## Gallus gallus A0A3Q2UAZ7, LAM_G_DOMAIN domain-containing protein

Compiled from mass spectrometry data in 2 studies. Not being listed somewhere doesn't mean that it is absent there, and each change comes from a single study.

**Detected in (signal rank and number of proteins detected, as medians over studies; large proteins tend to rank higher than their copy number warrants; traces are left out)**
• chondrogenic micromass culture | #4000 of 5900 (1 study)

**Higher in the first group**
• chondrogenic micromass cultures from chicken embryonic limb bud chondroprogenitor cells | day 15 vs day 1 of chondrogenic culture | 2.4× (n=3)
• chondrogenic micromass cultures from chicken embryonic limb bud chondroprogenitor cells | day 6 vs day 1 of chondrogenic culture | 1.9× (n=3)

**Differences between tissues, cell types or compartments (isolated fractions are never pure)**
• Gallus gallus embryo cells | migrasomes (collagen) vs cell body | 3.7× higher (n=3)